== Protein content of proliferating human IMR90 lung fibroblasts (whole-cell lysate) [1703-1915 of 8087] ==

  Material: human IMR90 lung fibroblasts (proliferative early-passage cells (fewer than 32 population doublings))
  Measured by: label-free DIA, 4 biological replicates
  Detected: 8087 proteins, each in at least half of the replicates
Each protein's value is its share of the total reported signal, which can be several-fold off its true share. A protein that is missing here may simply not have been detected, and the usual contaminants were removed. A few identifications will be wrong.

gene	protein	abundance (ppm)
SCD	Stearoyl-CoA desaturase	67
PDCL3	Phosducin-like protein 3	67
ZNF512B	Zinc finger protein 512B	67
ECI2	Enoyl-CoA delta isomerase 2	67
RP2	Protein XRP2	67
UBE2Z	Ubiquitin-conjugating enzyme E2 Z	67
NSFL1C	NSFL1 cofactor p47	67
RANBP6	Ran-binding protein 6	67
TPR	Nucleoprotein TPR	66
DRG2	Developmentally-regulated GTP-binding protein 2	66
LZTS2	Leucine zipper putative tumor suppressor 2	66
NHLRC2	NHL repeat-containing protein 2	66
TSC22D4	TSC22 domain family protein 4	66
SAR1B	Small COPII coat GTPase SAR1B	66
DNAJC3	DnaJ homolog subfamily C member 3	66
SUCLA2	Succinate--CoA ligase [ADP-forming] subunit beta, mitochondrial	66
CLIP2	CAP-Gly domain-containing linker protein 2	66
LAMC1	Laminin subunit gamma-1	66
A0A8I5KWQ7	Krev interaction trapped protein 1	66
SCAMP3	Secretory carrier-associated membrane protein 3	66
CPOX	Oxygen-dependent coproporphyrinogen-III oxidase, mitochondrial	66
WDR18	WD repeat-containing protein 18	66
GSTM4	Glutathione S-transferase Mu 4	66
ADD1	Alpha-adducin	66
SEPHS1	Selenide, water dikinase 1	66
WLS	Protein wntless homolog	66
TPRG1L	Tumor protein p63-regulated gene 1-like protein	66
GNL1	Guanine nucleotide-binding protein-like 1	66
SUCLG2	Succinate--CoA ligase [GDP-forming] subunit beta, mitochondrial	66
APP	Amyloid-beta precursor protein	66
HCFC1	Host cell factor 1	66
AMIGO2	Amphoterin-induced protein 2	66
VPS25	Vacuolar protein-sorting-associated protein 25	65
EMC3	ER membrane protein complex subunit 3	65
HMGB3	High mobility group protein B3	65
CMSS1	Protein CMSS1	65
PPIE	Peptidyl-prolyl cis-trans isomerase E	65
BCL2L2	Bcl-2-like protein 2	65
GNPNAT1	Glucosamine 6-phosphate N-acetyltransferase	65
FAR1	Fatty acyl-CoA reductase 1	65
GMPPB	Mannose-1-phosphate guanylyltransferase catalytic subunit beta	65
CIRBP	Cold-inducible RNA-binding protein	65
ADAR	Double-stranded RNA-specific adenosine deaminase	65
CHCHD3	MICOS complex subunit MIC19	65
NDUFS4	NADH dehydrogenase [ubiquinone] iron-sulfur protein 4, mitochondrial	65
CDC5L	Cell division cycle 5-like protein	65
SPTLC1	Serine palmitoyltransferase 1	65
GOLT1B	Vesicle transport protein GOT1B	65
RPL22L1	Ribosomal protein eL22-like	65
MAPK3	Mitogen-activated protein kinase 3	65
ARGLU1	Arginine and glutamate-rich protein 1	64
SLC25A11	Mitochondrial 2-oxoglutarate/malate carrier protein	64
ADD3	Gamma-adducin	64
LAMB2	Laminin subunit beta-2	64
GEMIN4	Gem-associated protein 4	64
DDAH1	N(G),N(G)-dimethylarginine dimethylaminohydrolase 1	64
ARHGEF17	Rho guanine nucleotide exchange factor 17	64
UBA6	Ubiquitin-like modifier-activating enzyme 6	64
CHMP4B	Charged multivesicular body protein 4b	64
GALNT7	N-acetylgalactosaminyltransferase 7	64
GNL3	Guanine nucleotide-binding protein-like 3	64
FBLIM1	Filamin-binding LIM protein 1	64
LSM4	U6 snRNA-associated Sm-like protein LSm4	64
NLN	Neurolysin, mitochondrial	64
PNP	Purine nucleoside phosphorylase	64
MTREX	Exosome RNA helicase MTR4	64
SNX6	Sorting nexin-6	64
HDGFL2	Hepatoma-derived growth factor-related protein 2	64
ITGA6	Integrin alpha-6	64
MARCKSL1	MARCKS-related protein	64
GOLGA3	Golgin subfamily A member 3	64
C11orf98	Uncharacterized protein C11orf98	64
ZDHHC20	Palmitoyltransferase ZDHHC20	64
NUP155	Nuclear pore complex protein Nup155	64
RBM42	RNA-binding protein 42	63
NCBP2	Nuclear cap-binding protein subunit 2	63
TWF2	Twinfilin-2	63
LAMTOR1	Ragulator complex protein LAMTOR1	63
UBA3	NEDD8-activating enzyme E1 catalytic subunit	63
SSR3	Translocon-associated protein subunit gamma	63
CASP3	Caspase-3	63
MAGT1	Dolichyl-diphosphooligosaccharide--protein glycosyltransferase subunit MAGT1	63
CRABP2	Cellular retinoic acid-binding protein 2	63
SART1	U4/U6.U5 tri-snRNP-associated protein 1	63
POLA2	DNA polymerase alpha subunit B	63
NDUFA6	NADH dehydrogenase [ubiquinone] 1 alpha subcomplex subunit 6	63
GFUS	GDP-L-fucose synthase	63
CIAPIN1	Anamorsin	63
DYNC1LI2	Cytoplasmic dynein 1 light intermediate chain 2	63
DENR	Density-regulated protein	63
FAM98B	Protein FAM98B	63
VBP1	Prefoldin subunit 3	63
EBP	3-beta-hydroxysteroid-Delta(8),Delta(7)-isomerase	63
SNX5	Sorting nexin-5	63
TPBG	Trophoblast glycoprotein	63
CUL2	Cullin-2	63
AKT2	RAC-beta serine/threonine-protein kinase	63
TUBG1	Tubulin gamma chain	63
NXN	Nucleoredoxin	63
ZNF638	Zinc finger protein 638	62
HMGA2	High mobility group AT-hook 2	62
CELF1	CUGBP Elav-like family member 1	62
RRAS2	Ras-related protein R-Ras2	62
SEC63	Translocation protein SEC63 homolog	62
SEC24A	Protein transport protein Sec24A	62
SNTB2	Beta-2-syntrophin	62
MAP7D1	MAP7 domain-containing protein 1	62
RANBP3	Ran-binding protein 3	62
GPD2	Glycerol-3-phosphate dehydrogenase, mitochondrial	62
CNPY2	Protein canopy homolog 2	62
HEBP2	Heme-binding protein 2	62
P3H4	Endoplasmic reticulum protein SC65	62
SSH1	Protein phosphatase Slingshot homolog 1	62
SMAD3	Mothers against decapentaplegic homolog 3	62
RTCA	RNA 3'-terminal phosphate cyclase	62
GSTM2	Glutathione S-transferase Mu 2	62
NDUFB10	NADH dehydrogenase [ubiquinone] 1 beta subcomplex subunit 10	62
PDCD10	Programmed cell death protein 10	62
GBA1	Lysosomal acid glucosylceramidase	62
DIAPH1	Protein diaphanous homolog 1	61
PRKAA1	5'-AMP-activated protein kinase catalytic subunit alpha-1	61
AK3	GTP:AMP phosphotransferase AK3, mitochondrial	61
FLOT2	Flotillin-2	61
UBLCP1	Ubiquitin-like domain-containing CTD phosphatase 1	61
EPS15L1	Epidermal growth factor receptor substrate 15-like 1	61
UFM1	Ubiquitin-fold modifier 1	61
TIMM50	Mitochondrial import inner membrane translocase subunit TIM50	61
AP3M1	AP-3 complex subunit mu-1	61
IAH1	Isoamyl acetate-hydrolyzing esterase 1 homolog	61
MRC2	C-type mannose receptor 2	61
CSNK1A1	Casein kinase I isoform alpha	61
CHMP1A	Charged multivesicular body protein 1a	61
MCAM	Cell surface glycoprotein MUC18	60
AAMP	Angio-associated migratory cell protein	60
SRFBP1	Serum response factor-binding protein 1	60
NUP43	Nucleoporin Nup43	60
SH3GLB1	Endophilin-B1	60
NEK7	Serine/threonine-protein kinase Nek7	60
MTDH	Protein LYRIC	60
SYMPK	Symplekin	60
ARFGAP2	ADP-ribosylation factor GTPase-activating protein 2	60
CCAR1	Cell division cycle and apoptosis regulator protein 1	60
SMU1	WD40 repeat-containing protein SMU1	60
PSPC1	Paraspeckle component 1	60
ACOX1	Peroxisomal acyl-coenzyme A oxidase 1	60
B4DLN1	Mitochondrial dicarboxylate carrier	60
DNAJC9	DnaJ homolog subfamily C member 9	60
GNA11	Guanine nucleotide-binding protein subunit alpha-11	60
YAP1	Transcriptional coactivator YAP1	60
EMC1	ER membrane protein complex subunit 1	60
CTNNBL1	Beta-catenin-like protein 1	60
WDHD1	WD repeat and HMG-box DNA-binding protein 1	60
H1-0	Histone H1.0	60
NDUFA13	NADH dehydrogenase [ubiquinone] 1 alpha subcomplex subunit 13	60
MCM3AP	Germinal-center associated nuclear protein	60
CPSF6	Cleavage and polyadenylation specificity factor subunit 6	60
ANAPC7	Anaphase-promoting complex subunit 7	60
UMPS	Uridine 5'-monophosphate synthase	60
LMAN2L	VIP36-like protein	60
STAT2	Signal transducer and activator of transcription 2	60
NUDCD1	NudC domain-containing protein 1	60
RBX1	E3 ubiquitin-protein ligase RBX1	59
PURA	Transcriptional activator protein Pur-alpha	59
NDUFAB1	Acyl carrier protein, mitochondrial	59
FHOD1	FH1/FH2 domain-containing protein 1	59
SKIC3	Superkiller complex protein 3	59
ZC3H15	Zinc finger CCCH domain-containing protein 15	59
ADAM10	Disintegrin and metalloproteinase domain-containing protein 10	59
HBS1L	HBS1-like protein	59
WASHC5	WASH complex subunit 5	59
INTS3	Integrator complex subunit 3	59
HECTD1	E3 ubiquitin-protein ligase HECTD1	59
CUL3	Cullin-3	59
CTSC	Dipeptidyl peptidase 1	59
DRAP1	Dr1-associated corepressor	59
PSMG1	Proteasome assembly chaperone 1	59
ITM2C	Integral membrane protein 2C	59
PDCD5	Programmed cell death protein 5	59
PRPF3	U4/U6 small nuclear ribonucleoprotein Prp3	59
CLINT1	Clathrin interactor 1	59
ACIN1	Apoptotic chromatin condensation inducer in the nucleus	59
DDAH2	Putative hydrolase DDAH2	59
RBM25	RNA-binding protein 25	58
RPA2	Replication protein A 32 kDa subunit	58
SNX1	Sorting nexin-1	58
GOLPH3	Golgi phosphoprotein 3	58
TRA2A	Transformer-2 protein homolog alpha	58
THOC3	THO complex subunit 3	58
SH3BP4	SH3 domain-binding protein 4	58
SNRPF	Small nuclear ribonucleoprotein F	58
KRT7	Keratin, type II cytoskeletal 7	58
BID	BH3-interacting domain death agonist	58
PIGT	Phosphatidylinositol glycan anchor biosynthesis class T	58
LNPK	Endoplasmic reticulum junction formation protein lunapark	58
AIP	AH receptor-interacting protein	58
EXOSC8	Exosome complex component RRP43	58
USP9X	Ubiquitin carboxyl-terminal hydrolase 9X	58
CD276	CD276 antigen	58
PTK7	Inactive tyrosine-protein kinase 7	58
PEX3	Peroxisomal biogenesis factor 3	58
AKAP12	A-kinase anchor protein 12	58
MICOS13	MICOS complex subunit MIC13	58
LANCL2	LanC-like protein 2	57
UBL5	Ubiquitin-like protein 5	57
RBM12	RNA-binding protein 12	57
SACM1L	Phosphatidylinositol-3-phosphatase SAC1	57
DCK	Deoxycytidine kinase	57
SCFD1	Sec1 family domain-containing protein 1	57
SGTA	Small glutamine-rich tetratricopeptide repeat-containing protein alpha	57
LUC7L2	Putative RNA-binding protein Luc7-like 2	57
TTLL12	Tubulin--tyrosine ligase-like protein 12	57
GTPBP4	GTP-binding protein 4	57
PPP2R5D	Serine/threonine-protein phosphatase 2A 56 kDa regulatory subunit delta isoform	57